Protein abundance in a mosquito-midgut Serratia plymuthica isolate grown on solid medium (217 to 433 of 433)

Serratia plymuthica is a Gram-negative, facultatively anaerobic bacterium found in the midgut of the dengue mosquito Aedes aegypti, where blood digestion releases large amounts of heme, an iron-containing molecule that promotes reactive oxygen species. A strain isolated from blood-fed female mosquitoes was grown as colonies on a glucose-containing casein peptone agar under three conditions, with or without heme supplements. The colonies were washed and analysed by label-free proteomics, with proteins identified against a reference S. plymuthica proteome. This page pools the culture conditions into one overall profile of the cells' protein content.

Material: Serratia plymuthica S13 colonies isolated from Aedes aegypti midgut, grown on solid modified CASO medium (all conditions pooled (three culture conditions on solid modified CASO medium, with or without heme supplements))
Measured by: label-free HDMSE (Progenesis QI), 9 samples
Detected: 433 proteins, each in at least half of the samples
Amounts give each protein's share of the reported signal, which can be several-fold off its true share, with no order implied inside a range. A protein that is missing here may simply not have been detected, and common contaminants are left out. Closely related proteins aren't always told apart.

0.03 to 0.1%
accD Acetyl-coenzyme A carboxylase carboxyl transferase subunit beta
arnA Bifunctional polymyxin resistance protein ArnA
aroK Shikimate kinase 1
asnS Asparagine--tRNA ligase
bamB Outer membrane protein assembly factor BamB
cbpA Curved DNA-binding protein
cmk Cytidylate kinase
dapE Succinyl-diaminopimelate desuccinylase
ddl D-alanine--D-alanine ligase
eco Ecotin
efp Elongation factor P
engB Probable GTP-binding protein EngB
fabA 3-hydroxydecanoyl-[acyl-carrier-protein] dehydratase
fis DNA-binding protein Fis
folE GTP cyclohydrolase 1
fur Ferric uptake regulator
gmhA Phosphoheptose isomerase
greA Transcription elongation factor GreA
grxA Glutaredoxin
gshB Glutathione synthetase
infA Translation initiation factor IF-1
ispF 2-C-methyl-D-erythritol 2,4-cyclodiphosphate synthase
leuB 3-isopropylmalate dehydrogenase
leuS Leucine--tRNA ligase
lptA Lipopolysaccharide export system protein LptA
lysS Lysine--tRNA ligase
M621_01000 Uridine phosphorylase
M621_01060 Alpha-aspartyl dipeptidase
M621_01660 Peptidyl-prolyl cis-trans isomerase
M621_01970 N-acetyltransferase
M621_03230 Acetolactate synthase
M621_05015 Oxidoreductase
M621_05090 Lipoprotein
M621_05400 Nucleoid-associated protein M621_05400
M621_06080 Amino acid transporter
M621_06880 Adenosylhomocysteinase
M621_07920 S-(hydroxymethyl)glutathione dehydrogenase
M621_08005 Iron-sulfur cluster carrier protein
M621_08450 Putrescine-binding periplasmic protein
M621_08550 Threonine aldolase
M621_09495 UPF0312 protein M621_09495
M621_09580 Malonyl CoA-acyl carrier protein transacylase
M621_09665 Purine nucleoside phosphoramidase
M621_09695 NADH dehydrogenase
M621_10175 PhoP family transcriptional regulator
M621_11055 Riboflavin synthase subunit alpha
M621_13305 Universal stress protein E
M621_13660 Aconitate hydratase
M621_13900 DNA-binding protein
M621_14025 Glucose-6-phosphate 1-epimerase
M621_14160 Fumarylacetoacetase-like C-terminal domain-containing protein
M621_14230 Ketohydroxyglutarate aldolase
M621_14305 Aspartyl-tRNA synthetase
M621_14460 L-serine dehydratase
M621_14620 Outer membrane phosphoporin protein E
M621_15030 Cystine transporter subunit
M621_15050 Flagellin
M621_16225 Thioredoxin domain-containing protein
M621_17525 NADH dehydrogenase subunit F
M621_17750 Metal resistance protein
M621_17905 Membrane protein
M621_18425 Malic enzyme
M621_19360 Nitrogen regulatory protein P-II
M621_20850 3-phosphoglycerate dehydrogenase
M621_20935 RNA pseudouridylate synthase
M621_21210 Carbonic anhydrase
M621_21430 Probable Fe(2+)-trafficking protein
M621_22740 Arabinose 5-phosphate isomerase
M621_22760 Lipopolysaccharide ABC transporter ATP-binding protein
M621_22965 Amidohydrolase
M621_23220 Aromatic amino acid aminotransferase
M621_24740 Branched-chain amino acid aminotransferase
menB 1,4-dihydroxy-2-naphthoyl-CoA synthase
metF Methylenetetrahydrofolate reductase
metQ Lipoprotein
moaC Cyclic pyranopterin monophosphate synthase accessory protein
murA UDP-N-acetylglucosamine 1-carboxyvinyltransferase
nuoB NADH-quinone oxidoreductase subunit B
nuoI NADH-quinone oxidoreductase subunit I
nusB N utilization substance protein B homolog
pheS Phenylalanine--tRNA ligase alpha subunit
pheT Phenylalanine--tRNA ligase beta subunit
ppa Inorganic pyrophosphatase
proB Glutamate 5-kinase
purC Phosphoribosylaminoimidazole-succinocarboxamide synthase
purT Phosphoribosylglycinamide formyltransferase 2
pyrB Aspartate carbamoyltransferase
pyrC Dihydroorotase
pyrE Orotate phosphoribosyltransferase
rbfA Ribosome-binding factor A
rho Transcription termination factor Rho
rph Ribonuclease PH
rpoH RNA polymerase sigma factor RpoH
rpsI 30S ribosomal protein S9
speB Agmatinase
sthA Soluble pyridine nucleotide transhydrogenase
thiE Thiamine-phosphate synthase
thiG Thiazole synthase
ugpQ Cytoplasmic glycerophosphodiester phosphodiesterase
wecB UDP-N-acetylglucosamine 2-epimerase
zwf Glucose-6-phosphate 1-dehydrogenase

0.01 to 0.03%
apaG Protein ApaG
argD Acetylornithine/succinyldiaminopimelate aminotransferase
argS Arginine--tRNA ligase
aroB 3-dehydroquinate synthase
aroE Shikimate dehydrogenase (NADP(+))
bioD ATP-dependent dethiobiotin synthetase BioD
dapA 4-hydroxy-tetrahydrodipicolinate synthase
dksA RNA polymerase-binding transcription factor DksA
fadA 3-ketoacyl-CoA thiolase
fre FMN reductase
glk Glucokinase
gltA Citrate synthase
gpsA Glycerol-3-phosphate dehydrogenase
guaC GMP reductase
hisG ATP phosphoribosyltransferase
ilvA L-threonine dehydratase
M621_00145 Filamentation induced by cAMP protein Fic-like C-terminal domain-containing protein
M621_00605 dTDP-glucose 4,6-dehydratase
M621_00940 GntR family transcriptional regulator
M621_01050 Delta-aminolevulinic acid dehydratase
M621_01535 ADP-binding protein
M621_01565 Cell division protein FtsH
M621_02170 Endoribonuclease L-PSP
M621_03175 Thiamine ABC transporter substrate-binding protein
M621_05050 UPF0234 protein M621_05050
M621_05480 Protease
M621_05625 Peptidyl-prolyl cis-trans isomerase
M621_06225 Flavodoxin
M621_08350 D-alanyl-D-alanine carboxypeptidase
M621_09195 Universal stress protein
M621_11415 Oxidoreductase
M621_13715 YrdC-like domain-containing protein
M621_14295 Probable transcriptional regulatory protein M621_14295
M621_15635 Zinc-binding dehydrogenase
M621_17635 Amino acid ABC transporter substrate-binding protein
M621_19235 Protein IscX
M621_20400 Transcriptional regulator
M621_22770 Ribosome hibernation promoting factor HPF
M621_23945 Cytosine deaminase
M621_24245 Quercetin 2,3-dioxygenase
M621_24435 TetR family transcriptional regulator
M621_25400 Thiol:disulfide interchange protein
minE Cell division topological specificity factor
nadK NAD kinase
nagA N-acetylglucosamine-6-phosphate deacetylase
nagB Glucosamine-6-phosphate deaminase
ompX Outer membrane protein X
prmB 50S ribosomal protein L3 glutamine methyltransferase
rplO 50S ribosomal protein L15
rplU 50S ribosomal protein L21
rpsC 30S ribosomal protein S3
rpsJ 30S ribosomal protein S10
rpsK 30S ribosomal protein S11
tauA Taurine ABC transporter substrate-binding protein
tolC Outer membrane channel protein
ubiE Ubiquinone/menaquinone biosynthesis C-methyltransferase UbiE
xylF Xylose ABC transporter substrate-binding protein
yajC Preprotein translocase subunit YajC

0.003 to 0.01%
argE Acetylornithine deacetylase
aroC Chorismate synthase
atpF ATP synthase subunit b
atpH ATP synthase subunit delta
flgF Flagellar basal body protein
gshA Glutamate--cysteine ligase
lpxD UDP-3-O-(3-hydroxymyristoyl)glucosamine N-acyltransferase
M621_00610 Glucose-1-phosphate thymidylyltransferase
M621_00995 Carboxymethylenebutenolidase
M621_01475 Succinate dehydrogenase iron-sulfur subunit
M621_02040 PhnG
M621_02145 Beta-N-acetylhexosaminidase
M621_05080 Ubiquinol oxidase subunit 2
M621_05575 Thioredoxin domain-containing protein
M621_05945 Cold-shock protein
M621_06995 ABC transporter substrate-binding protein
M621_11095 Glutaredoxin
M621_13545 SapA
M621_17285 Transcriptional regulator
M621_19070 Enoyl-CoA hydratase
M621_19490 RNA polymerase sigma factor
M621_19940 Multidrug transporter
M621_20125 Chaperone protein skp
M621_20190 UPF0325 protein M621_20190
M621_21360 Pyridoxal phosphate homeostasis protein
M621_22705 Cell division protein BolA
M621_22720 Phospholipid ABC transporter substrate-binding protein
M621_22730 Organic solvent ABC transporter ATP-binding protein
M621_23030 Acetyl-CoA carboxylase biotin carboxylase subunit
M621_23875 Transcriptional regulator
M621_24930 Cystathionine gamma-synthase
M621_25010 Ferredoxin-NADP reductase
M621_25610 Amino acid ABC transporter substrate-binding protein
murI Glutamate racemase
proX Glycine/betaine ABC transporter substrate-binding protein
psd Phosphatidylserine decarboxylase proenzyme
pth Peptidyl-tRNA hydrolase
purE N5-carboxyaminoimidazole ribonucleotide mutase
rfaH Transcription antitermination protein RfaH
rpiA Ribose-5-phosphate isomerase A
rpoZ DNA-directed RNA polymerase subunit omega
rpsD 30S ribosomal protein S4
rpsM 30S ribosomal protein S13
rpsO 30S ribosomal protein S15
zapA Cell division protein ZapA

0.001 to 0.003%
erpA Iron-sulfur cluster insertion protein ErpA
M621_05995 UPF0250 protein M621_05995
M621_10195 Adenylosuccinate lyase
M621_11945 LysR family transcriptional regulator
M621_19225 Endopeptidase IV
M621_21005 Transketolase
M621_23475 Ketohydroxyglutarate aldolase
M621_24455 Universal stress protein
rpmD 50S ribosomal protein L30

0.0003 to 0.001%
fruK Phosphofructokinase
M621_13785 Acyl-CoA esterase
M621_18440 Peptidase M15
sbcD Nuclease SbcCD subunit D